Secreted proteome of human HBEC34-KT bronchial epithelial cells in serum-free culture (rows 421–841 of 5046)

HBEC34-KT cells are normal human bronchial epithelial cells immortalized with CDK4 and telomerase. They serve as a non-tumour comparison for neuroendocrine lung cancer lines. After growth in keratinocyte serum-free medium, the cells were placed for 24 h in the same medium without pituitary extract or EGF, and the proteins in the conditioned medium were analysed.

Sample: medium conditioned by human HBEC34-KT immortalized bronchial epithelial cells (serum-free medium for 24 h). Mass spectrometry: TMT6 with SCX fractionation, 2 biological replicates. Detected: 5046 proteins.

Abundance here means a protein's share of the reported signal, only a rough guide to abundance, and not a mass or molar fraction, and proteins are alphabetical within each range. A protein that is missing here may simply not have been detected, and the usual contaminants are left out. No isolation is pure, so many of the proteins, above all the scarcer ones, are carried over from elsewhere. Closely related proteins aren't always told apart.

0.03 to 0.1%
* ACACA, Acetyl-CoA carboxylase 1
* ACO1, Cytoplasmic aconitate hydratase
* ACOT7, Cytosolic acyl coenzyme A thioester hydrolase
* ACTR3, Actin-related protein 3
* AIFM1, Apoptosis-inducing factor 1, mitochondrial
* AKR1A1, Aldo-keto reductase family 1 member A1
* ALDH7A1, Alpha-aminoadipic semialdehyde dehydrogenase
* ANXA7, Annexin A7
* AP3B1, AP-3 complex subunit beta-1
* APEH, Acylamino-acid-releasing enzyme
* ARPC2, Actin-related protein 2/3 complex subunit 2
* ATP1A1, Sodium/potassium-transporting ATPase subunit alpha-1
* ATP6AP2, Renin receptor
* AXL, Tyrosine-protein kinase receptor UFO
* B4GAT1, Beta-1,4-glucuronyltransferase 1
* BUB3, Mitotic checkpoint protein BUB3
* BZW1, eIF5-mimic protein 2
* CA2, Carbonic anhydrase 2
* CAB39, Calcium-binding protein 39
* CANT1, Soluble calcium-activated nucleotidase 1
* CANX, Calnexin
* CAPN1, Calpain-1 catalytic subunit
* CAPNS1, Calpain small subunit 1
* CARS1, Cysteine--tRNA ligase, cytoplasmic
* CCT3, T-complex protein 1 subunit gamma
* CCT4, T-complex protein 1 subunit delta
* CCT6A, T-complex protein 1 subunit zeta
* CDH3, Cadherin-3
* CHD4, Chromodomain-helicase-DNA-binding protein 4
* CKAP4, Cytoskeleton-associated protein 4
* CKMT1A, Creatine kinase U-type, mitochondrial
* CLIC1, Chloride intracellular channel protein 1
* CLIP1, CAP-Gly domain-containing linker protein 1
* CLSTN3, Calsyntenin-3
* CNDP2, Cytosolic non-specific dipeptidase
* CNN3, Calponin-3
* CNTN1, Contactin-1
* COPB1, Coatomer subunit beta
* COPG1, Coatomer subunit gamma-1
* COTL1, Coactosin-like protein
* CRABP2, Cellular retinoic acid-binding protein 2
* CRMP1, Dihydropyrimidinase-related protein 1
* CSDE1, Cold shock domain-containing protein E1
* CSE1L, Exportin-2
* CTNNB1, Catenin beta-1
* CTNND1, Catenin delta-1
* CTSA, Lysosomal protective protein
* CTSC, Dipeptidyl peptidase 1
* CTSH, Pro-cathepsin H
* CUL1, Cullin-1
* CUL4B, Cullin-4B
* DARS1, Aspartate--tRNA ligase, cytoplasmic
* DDX17, Probable ATP-dependent RNA helicase DDX17
* DDX39B, Spliceosome RNA helicase DDX39B
* DHX15, ATP-dependent RNA helicase DHX15
* DIP2B, Disco-interacting protein 2 homolog B
* DNAJB1, DnaJ homolog subfamily B member 1
* DNAJC7, DnaJ homolog subfamily C member 7
* DNM2, Dynamin-2
* DNMT1, DNA (cytosine-5)-methyltransferase 1
* DPYSL2, Dihydropyrimidinase-related protein 2
* DPYSL3, Dihydropyrimidinase-related protein 3
* DSTN, Destrin
* EEF1A1P5, Putative elongation factor 1-alpha-like 3
* EIF2S2, Eukaryotic translation initiation factor 2 subunit 2
* EIF3B, Eukaryotic translation initiation factor 3 subunit B
* EIF4A2, Eukaryotic initiation factor 4A-II
* EIF4A3, Eukaryotic initiation factor 4A-III
* EIF4G2, Eukaryotic translation initiation factor 4 gamma 2
* EIF4H, Eukaryotic translation initiation factor 4H
* EPPK1, Epiplakin
* ERAP1, Endoplasmic reticulum aminopeptidase 1
* ERC1, ELKS/Rab6-interacting/CAST family member 1
* ERP29, Endoplasmic reticulum resident protein 29
* ERP44, Endoplasmic reticulum resident protein 44
* FAM3C, Protein FAM3C
* FH, Fumarate hydratase, mitochondrial
* FHL1, Four and a half LIM domains protein 1
* FKBP5, Peptidyl-prolyl cis-trans isomerase FKBP5
* FLRT3, Leucine-rich repeat transmembrane protein FLRT3
* FSTL3, Follistatin-related protein 3
* G6PD, Glucose-6-phosphate 1-dehydrogenase
* GART, Trifunctional purine biosynthetic protein adenosine-3
* GCN1, Stalled ribosome sensor GCN1
* GFPT1, Glutamine--fructose-6-phosphate aminotransferase [isomerizing] 1
* GGH, Gamma-glutamyl hydrolase
* GMPS, GMP synthase [glutamine-hydrolyzing]
* GSPT1, Eukaryotic peptide chain release factor GTP-binding subunit ERF3A
* GSR, Glutathione reductase, mitochondrial
* GSTP1, Glutathione S-transferase P
* GTF2I, General transcription factor II-I
* H1-5, Histone H1.5
* HCFC1, Host cell factor 1
* HDGF, Hepatoma-derived growth factor
* HLA-B, HLA class I histocompatibility antigen, B alpha chain
* HMGA1, High mobility group protein HMG-I/HMG-Y
* HNRNPA1, Heterogeneous nuclear ribonucleoprotein A1
* HNRNPC, Heterogeneous nuclear ribonucleoproteins C1/C2
* HNRNPL, Heterogeneous nuclear ribonucleoprotein L
* IGFBP2, Insulin-like growth factor-binding protein 2
* IL18, Interleukin-18
* IPO5, Importin-5
* ITGB1, Integrin beta-1
* KARS1, Lysine--tRNA ligase
* KIF23, Kinesin-like protein KIF23
* KLC1, Kinesin light chain 1
* KPNB1, Importin subunit beta-1
* KRT8, Keratin, type II cytoskeletal 8
* L1CAM, Neural cell adhesion molecule L1
* LAP3, Cytosol aminopeptidase
* MAN2A1, Alpha-mannosidase 2
* MANF, Mesencephalic astrocyte-derived neurotrophic factor
* MCM2, DNA replication licensing factor MCM2
* MCM6, DNA replication licensing factor MCM6
* MINPP1, Multiple inositol polyphosphate phosphatase 1
* MMP9, Matrix metalloproteinase-9
* MYH14, Myosin-14
* NAMPT, Nicotinamide phosphoribosyltransferase
* NCAM1, Neural cell adhesion molecule 1
* NDRG1, Protein NDRG1
* NFASC, Neurofascin
* NOLC1, Nucleolar and coiled-body phosphoprotein 1
* NONO, Non-POU domain-containing octamer-binding protein
* OLA1, Obg-like ATPase 1
* OSBP, Oxysterol-binding protein 1
* PARK7, Parkinson disease protein 7
* PCBP3, Poly(rC)-binding protein 3
* PDLIM5, PDZ and LIM domain protein 5
* PFAS, Phosphoribosylformylglycinamidine synthase
* PFKM, ATP-dependent 6-phosphofructokinase, muscle type
* PGD, 6-phosphogluconate dehydrogenase, decarboxylating
* PGM2, Phosphopentomutase
* PGM3, Phosphoacetylglucosamine mutase
* PHGDH, D-3-phosphoglycerate dehydrogenase
* PI3, Elafin
* PPP2R1A, Serine/threonine-protein phosphatase 2A 65 kDa regulatory subunit A alpha isoform
* PRDX2, Peroxiredoxin-2
* PSMA4, Proteasome subunit alpha type-4
* PSMC1, 26S proteasome regulatory subunit 4
* PSMC2, 26S proteasome regulatory subunit 7
* PSMC3, 26S proteasome regulatory subunit 6A
* PSMD1, 26S proteasome non-ATPase regulatory subunit 1
* PSMD13, 26S proteasome non-ATPase regulatory subunit 13
* PSME2, Proteasome activator complex subunit 2
* RAD50, DNA repair protein RAD50
* RARS1, Arginine--tRNA ligase, cytoplasmic
* RBMX, RNA-binding motif protein, X chromosome
* RCC2, Protein RCC2
* RCN1, Reticulocalbin-1
* RELN, Reelin
* ROCK2, Rho-associated protein kinase 2
* RPL3, Large ribosomal subunit protein uL3
* RPL4, Large ribosomal subunit protein uL4
* RPL7, Large ribosomal subunit protein uL30
* RPS3, Small ribosomal subunit protein uS3
* RPS4X, Small ribosomal subunit protein eS4, X isoform
* RPS6, Small ribosomal subunit protein eS6
* RTCB, RNA-splicing ligase RtcB homolog
* S100A11, Protein S100-A11
* SCG3, Secretogranin-3
* SEPTIN2, Septin-2
* SERBP1, SERPINE1 mRNA-binding protein 1
* SF3A1, Splicing factor 3A subunit 1
* SF3B1, Splicing factor 3B subunit 1
* SF3B2, Splicing factor 3B subunit 2
* SF3B3, Splicing factor 3B subunit 3
* SH3GL1, Endophilin-A2
* SIRPA, Tyrosine-protein phosphatase non-receptor type substrate 1
* SLC3A2, Amino acid transporter heavy chain SLC3A2
* SMARCA1, SWI/SNF-related matrix-associated actin-dependent regulator of chromatin subfamily A member 1
* SMARCC2, SWI/SNF complex subunit SMARCC2
* SMC2, Structural maintenance of chromosomes protein 2
* SMS, Spermine synthase
* SNX2, Sorting nexin-2
* SNX6, Sorting nexin-6
* SPAG9, C-Jun-amino-terminal kinase-interacting protein 4
* SRRM2, Serine/arginine repetitive matrix protein 2
* SRRT, Serrate RNA effector molecule homolog
* SRSF1, Serine/arginine-rich splicing factor 1
* SSB, Lupus La protein
* SSRP1, FACT complex subunit SSRP1
* ST13, Hsc70-interacting protein
* SWAP70, Switch-associated protein 70
* SYNCRIP, Heterogeneous nuclear ribonucleoprotein Q
* SYNE2, Nesprin-2
* TARS1, Threonine--tRNA ligase 1, cytoplasmic
* TCERG1, Transcription elongation regulator 1
* TENM2, Teneurin-2
* TGM2, Protein-glutamine gamma-glutamyltransferase 2
* TINAGL1, Tubulointerstitial nephritis antigen-like
* TPD52L2, Tumor protein D54
* TPP1, Tripeptidyl-peptidase 1
* TRAP1, Heat shock protein 75 kDa, mitochondrial
* TRIM28, Transcription intermediary factor 1-beta
* TUBA1B, Tubulin alpha-1B chain
* TUFM, Elongation factor Tu, mitochondrial
* TXNDC5, Thioredoxin domain-containing protein 5
* TXNRD1, Thioredoxin reductase 1, cytoplasmic
* UBA2, SUMO-activating enzyme subunit 2
* UCHL1, Ubiquitin carboxyl-terminal hydrolase isozyme L1
* UGP2, UTP--glucose-1-phosphate uridylyltransferase
* UPF1, Regulator of nonsense transcripts 1
* USO1, General vesicular transport factor p115
* USP7, Ubiquitin carboxyl-terminal hydrolase 7
* USP9X, Ubiquitin carboxyl-terminal hydrolase 9X
* VARS1, Valine--tRNA ligase
* VASP, Vasodilator-stimulated phosphoprotein
* VBP1, Prefoldin subunit 3
* VDAC2, Non-selective voltage-gated ion channel VDAC2
* VWA1, von Willebrand factor A domain-containing protein 1
* WARS1, Tryptophan--tRNA ligase, cytoplasmic
* XRCC5, X-ray repair cross-complementing protein 5
* ZFR, Zinc finger RNA-binding protein
* ZYX, Zyxin

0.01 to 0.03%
* ABCE1, ATP-binding cassette sub-family E member 1
* ACAT1, Acetyl-CoA acetyltransferase, mitochondrial
* ACO2, Aconitate hydratase, mitochondrial
* ACTR1A, Alpha-centractin
* AFDN, Afadin
* AK2, Adenylate kinase 2, mitochondrial
* AKR1B1, Aldo-keto reductase family 1 member B1
* ALDH9A1, 4-trimethylaminobutyraldehyde dehydrogenase
* AP1G1, AP-1 complex subunit gamma-1
* APEX1, DNA repair nuclease/redox regulator APEX1
* API5, Apoptosis inhibitor 5
* AREG, Amphiregulin
* ARHGAP1, Rho GTPase-activating protein 1
* ARPC1A, Actin-related protein 2/3 complex subunit 1A
* ARPC4, Actin-related protein 2/3 complex subunit 4
* ASPH, Aspartyl/asparaginyl beta-hydroxylase
* ATP1A3, Sodium/potassium-transporting ATPase subunit alpha-3
* ATP2A2, Sarcoplasmic/endoplasmic reticulum calcium ATPase 2
* ATP6V1B2, V-type proton ATPase subunit B, brain isoform
* B3GAT3, Galactosylgalactosylxylosylprotein 3-beta-glucuronosyltransferase 3
* BAG3, BAG family molecular chaperone regulator 3
* BAIAP2, BAR/IMD domain-containing adapter protein 2
* BAIAP2L1, BAR/IMD domain-containing adapter protein 2-like 1
* BAZ1B, Tyrosine-protein kinase BAZ1B
* BCLAF1, Bcl-2-associated transcription factor 1
* CACYBP, Calcyclin-binding protein
* CAND2, Cullin-associated NEDD8-dissociated protein 2
* CCAR2, Cell cycle and apoptosis regulator protein 2
* CCDC124, Coiled-coil domain-containing protein 124
* CHGA, Chromogranin-A
* CHGB, Secretogranin-1
* CKB, Creatine kinase B-type
* CLINT1, Clathrin interactor 1
* CLTA, Clathrin light chain A
* CNN2, Calponin-2
* CNOT1, CCR4-NOT transcription complex subunit 1
* COPS2, COP9 signalosome complex subunit 2
* CORO7, Coronin-7
* CPNE1, Copine-1
* CPQ, Carboxypeptidase Q
* CST6, Cystatin-M
* CTNNA1, Catenin alpha-1
* CTPS1, CTP synthase 1
* CYFIP2, Cytoplasmic FMR1-interacting protein 2
* DAG1, Dystroglycan 1
* DBN1, Drebrin
* DCTN2, Dynactin subunit 2
* DDR1, Epithelial discoidin domain-containing receptor 1
* DDX46, Probable ATP-dependent RNA helicase DDX46
* DKK3, Dickkopf-related protein 3
* DPYSL5, Dihydropyrimidinase-related protein 5
* DYNC1I2, Cytoplasmic dynein 1 intermediate chain 2
* ECH1, Delta(3,5)-Delta(2,4)-dienoyl-CoA isomerase, mitochondrial
* EFNB1, Ephrin-B1
* EFTUD2, 116 kDa U5 small nuclear ribonucleoprotein component
* EIF2B3, Translation initiation factor eIF2B subunit gamma
* EIF2S1, Eukaryotic translation initiation factor 2 subunit 1
* EIF2S3, Eukaryotic translation initiation factor 2 subunit 3
* EIF3E, Eukaryotic translation initiation factor 3 subunit E
* EIF3H, Eukaryotic translation initiation factor 3 subunit H
* EIF3I, Eukaryotic translation initiation factor 3 subunit I
* EIF4A1, Eukaryotic initiation factor 4A-I
* EIF5, Eukaryotic translation initiation factor 5
* ELOC, Elongin-C
* ENO2, Gamma-enolase
* FABP5, Fatty acid-binding protein 5
* FAF1, FAS-associated factor 1
* FDPS, Farnesyl pyrophosphate synthase
* FLRT2, Leucine-rich repeat transmembrane protein FLRT2
* FRAS1, Extracellular matrix organizing protein FRAS1
* FUS, RNA-binding protein FUS
* GALNT18, Polypeptide N-acetylgalactosaminyltransferase 18
* GBE1, 1,4-alpha-glucan-branching enzyme
* GEMIN5, Gem-associated protein 5
* GLG1, Golgi apparatus protein 1
* GLUD1, Glutamate dehydrogenase 1, mitochondrial
* GNAS, Guanine nucleotide-binding protein G(s) subunit alpha isoforms XLas
* GNPDA1, Glucosamine-6-phosphate deaminase 1
* GOLGB1, Golgin subfamily B member 1
* GOLM1, Golgi membrane protein 1
* GPRIN1, G protein-regulated inducer of neurite outgrowth 1
* GTF2F2, General transcription factor IIF subunit 2
* H4C1, Histone H4
* HDGFL2, Hepatoma-derived growth factor-related protein 2
* HEXA, Beta-hexosaminidase subunit alpha
* HGS, Hepatocyte growth factor-regulated tyrosine kinase substrate
* HK2, Hexokinase-2
* HMGB2, High mobility group protein B2
* HMGB3, High mobility group protein B3
* HNRNPAB, Heterogeneous nuclear ribonucleoprotein A/B
* HNRNPD, Heterogeneous nuclear ribonucleoprotein D0
* HNRNPUL1, Heterogeneous nuclear ribonucleoprotein U-like protein 1
* HNRNPUL2, Heterogeneous nuclear ribonucleoprotein U-like protein 2
* HTATSF1, 17S U2 SnRNP complex component HTATSF1
* IDE, Insulin-degrading enzyme
* IGSF8, Immunoglobulin superfamily member 8
* ITGA3, Integrin alpha-3
* KIF11, Kinesin-like protein KIF11
* KLC2, Kinesin light chain 2
* KLK5, Kallikrein-5
* KLK6, Kallikrein-6
* KYAT3, Kynurenine--oxoglutarate transaminase 3
* LARS1, Leucine--tRNA ligase, cytoplasmic
* LFNG, Beta-1,3-N-acetylglucosaminyltransferase lunatic fringe
* LIPA, Lysosomal acid lipase/cholesteryl ester hydrolase
* LMAN1, Protein ERGIC-53
* LMAN2, Vesicular integral-membrane protein VIP36
* LTBP1, Latent-transforming growth factor beta-binding protein 1
* LYPD3, Ly6/PLAUR domain-containing protein 3
* MAN1A1, Mannosyl-oligosaccharide 1,2-alpha-mannosidase IA
* MAP2, Microtubule-associated protein 2
* MARS1, Methionine--tRNA ligase, cytoplasmic
* MAT2A, S-adenosylmethionine synthase isoform type-2
* MCM7, DNA replication licensing factor MCM7
* MELTF, Melanotransferrin
* MFAP2, Microfibrillar-associated protein 2
* MT1G, Metallothionein-1G
* MYO18A, Unconventional myosin-XVIIIa
* NAA15, N-alpha-acetyltransferase 15, NatA auxiliary subunit
* NAA25, N-alpha-acetyltransferase 25, NatB auxiliary subunit
* NARS1, Asparagine--tRNA ligase, cytoplasmic
* NASP, Nuclear autoantigenic sperm protein
* NCKAP1, Nck-associated protein 1
* NEMF, Ribosome quality control complex subunit NEMF
* NHERF1, Na(+)/H(+) exchange regulatory cofactor NHE-RF1
* NID1, Nidogen-1
* NNT, NAD(P) transhydrogenase, mitochondrial
* NOP58, Nucleolar protein 58
* NUCKS1, Nuclear ubiquitous casein and cyclin-dependent kinase substrate 1
* OS9, Protein OS-9
* PACSIN2, Protein kinase C and casein kinase substrate in neurons protein 2
* PAK2, Serine/threonine-protein kinase PAK 2
* PARP4, Protein mono-ADP-ribosyltransferase PARP4
* PCNA, Proliferating cell nuclear antigen
* PCSK1, Neuroendocrine convertase 1
* PDAP1, 28 kDa heat- and acid-stable phosphoprotein
* PFKP, ATP-dependent 6-phosphofructokinase, platelet type
* PHB2, Prohibitin-2
* PITPNB, Phosphatidylinositol transfer protein beta isoform
* PLIN3, Perilipin-3
* PPA1, Inorganic pyrophosphatase
* PRDX4, Peroxiredoxin-4
* PRDX6, Peroxiredoxin-6
* PRMT5, Protein arginine N-methyltransferase 5
* PRRC2C, Protein PRRC2C
* PRSS22, Brain-specific serine protease 4
* PSMA1, Proteasome subunit alpha type-1
* PSMA2, Proteasome subunit alpha type-2
* PSMA7, Proteasome subunit alpha type-7
* PSMC6, 26S proteasome regulatory subunit 10B
* PSMD11, 26S proteasome non-ATPase regulatory subunit 11
* PSMD12, 26S proteasome non-ATPase regulatory subunit 12
* PSMD6, 26S proteasome non-ATPase regulatory subunit 6
* PTPN11, Tyrosine-protein phosphatase non-receptor type 11
* PYCARD, Apoptosis-associated speck-like protein containing a CARD
* RAB1A, Ras-related protein Rab-1A
* RACK1, Small ribosomal subunit protein RACK1
* RAET1G, UL-16 binding protein 5
* RANBP3, Ran-binding protein 3
* RBM10, RNA-binding protein 10
* RECQL, ATP-dependent DNA helicase Q1
* RNPEP, Aminopeptidase B
* RPA1, Replication protein A 70 kDa DNA-binding subunit
* RPL10A, Large ribosomal subunit protein uL1
* RPL7A, Large ribosomal subunit protein eL8
* RPLP0, Large ribosomal subunit protein uL10
* RPN1, Dolichyl-diphosphooligosaccharide--protein glycosyltransferase subunit 1
* RPS2, Small ribosomal subunit protein uS5
* RUVBL2, RuvB-like 2
* SAFB, Scaffold attachment factor B1
* SARS1, Serine--tRNA ligase, cytoplasmic
* SART3, Spliceosome associated factor 3, U4/U6 recycling protein
* SBDS, Ribosome maturation protein SBDS
* SCP2, Sterol carrier protein 2
* SEC24C, Protein transport protein Sec24C
* SEPTIN8, Septin-8
* SERPINA3, Alpha-1-antichymotrypsin
* SERPINH1, Serpin H1
* SHMT2, Serine hydroxymethyltransferase, mitochondrial
* SHTN1, Shootin-1
* SLC25A6, ADP/ATP translocase 3
* SMARCA4, SWI/SNF-related matrix-associated actin-dependent regulator of chromatin subfamily A member 4
* SMOC1, SPARC-related modular calcium-binding protein 1
* SORL1, Sortilin-related receptor
* STAT1, Signal transducer and activator of transcription 1-alpha/beta
* STMN1, Stathmin
* STXBP1, Syntaxin-binding protein 1
* SUPT5H, Transcription elongation factor SPT5
* TGFB2, Transforming growth factor beta-2 proprotein
* THBS2, Thrombospondin-2
* THOP1, Thimet oligopeptidase
* THRAP3, Thyroid hormone receptor-associated protein 3
* TMOD3, Tropomodulin-3
* TNFRSF21, Tumor necrosis factor receptor superfamily member 21
* TOMM70, Mitochondrial import receptor subunit TOM70
* TOP1, DNA topoisomerase 1
* TOP2A, DNA topoisomerase 2-alpha
* TOP2B, DNA topoisomerase 2-beta
* TOR1B, Torsin-1B
* TRIP11, Thyroid receptor-interacting protein 11
* TXN, Thioredoxin
* UBA6, Ubiquitin-like modifier-activating enzyme 6
* VDAC1, Non-selective voltage-gated ion channel VDAC1
* VPS13C, Intermembrane lipid transfer protein VPS13C
* VPS35, Vacuolar protein sorting-associated protein 35
* XPO1, Exportin-1
* ZNF185, Zinc finger protein 185